# Proteins alkylated by the clickable ozonide probe OZ727 in Plasmodium falciparum-infected human red blood cells

Infected human red blood cells were exposed for one hour to OZ727, a synthetic ozonide antimalarial carrying an alkyne handle, or to DMSO vehicle. Ozonides and artemisinins are thought to be activated by ferrous iron or heme in the parasite, and their peroxide bond then breaks into carbon-centred radicals that covalently alkylate nearby proteins. Parasite proteins were extracted, and probe-tagged proteins were captured on azide beads by copper-catalysed click chemistry and digested on the beads. Proteins enriched over the vehicle pull-down are candidate alkylation targets.

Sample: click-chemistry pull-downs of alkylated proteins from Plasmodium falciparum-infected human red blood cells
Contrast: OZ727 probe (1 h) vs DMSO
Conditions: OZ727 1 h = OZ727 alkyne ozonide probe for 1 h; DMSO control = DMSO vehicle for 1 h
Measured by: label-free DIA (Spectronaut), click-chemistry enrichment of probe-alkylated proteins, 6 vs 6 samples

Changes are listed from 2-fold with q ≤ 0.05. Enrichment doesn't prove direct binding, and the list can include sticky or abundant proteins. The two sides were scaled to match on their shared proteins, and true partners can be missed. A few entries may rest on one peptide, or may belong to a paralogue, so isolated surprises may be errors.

Of 928 proteins compared, 27 were enriched.

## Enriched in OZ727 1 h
PF3D7_1134300 (conserved Plasmodium protein, unknown function): 820x; PF3D7_0527200 (ubiquitin carboxyl-terminal hydrolase 14): 810x; PF3D7_0303700 (lipoamide acyltransferase component of branched-chain alpha-keto acid dehydrogenase complex): 210x; PF3D7_1321900 (conserved protein, unknown function): 140x; PF3D7_1306600 (V-type proton ATPase subunit H, putative): 130x; PF3D7_1320600 (ras-related protein Rab-11A): 110x; PF3D7_0505100 (trafficking protein particle complex subunit 8, putative): 78x; PF3D7_1128400 (bifunctional farnesyl/geranylgeranyl diphosphate synthase): 78x; MAL8P1.31 (Anamorsin homolog): 60x; Pfn (Profilin): 51x; PF3D7_0317200 (cdc2-related protein kinase 4): 49x; PF3D7_0517000 (60S ribosomal protein L12, putative): 48x.
PF3D7_0826700 (receptor for activated c kinase): 42x; PF3D7_0103200 (nucleoside transporter 4): 39x; PF3D7_1308300 (40S ribosomal protein S27): 33x; PF3D7_1338300 (elongation factor 1-gamma, putative): 26x; PF3D7_1103100 (60S acidic ribosomal protein P1, putative): 25x; ACT2 (Actin-2): 24x; PF3D7_0802200 (1-cys peroxiredoxin): 12x; PF3D7_1129000 (spermidine synthase): 9.3x; PF3D7_0627500 (protein DJ-1): 9.2x; PF3D7_1352500 (thioredoxin-related protein, putative): 6.5x; PF3D7_1451100 (elongation factor 2): 4.6x; PF3D7_0523000 (Multidrug resistance protein 1): 4.3x.
PF3D7_1357000 (elongation factor 1-alpha): 4.2x; PF3D7_0708800 (heat shock protein 110): 4x; PF3D7_0626800 (pyruvate kinase): 3.5x.

Several hits act in redox defence, including a 1-cys peroxiredoxin, DJ-1 and a thioredoxin-related protein. Translation machinery such as elongation factors and ribosomal proteins, along with cytoskeletal actin-2 and profilin and the trafficking GTPase Rab-11A, are also enriched. Abundant proteins can be captured partly because they are abundant, so the size of an enrichment does not rank how sensitive each protein is to the drug.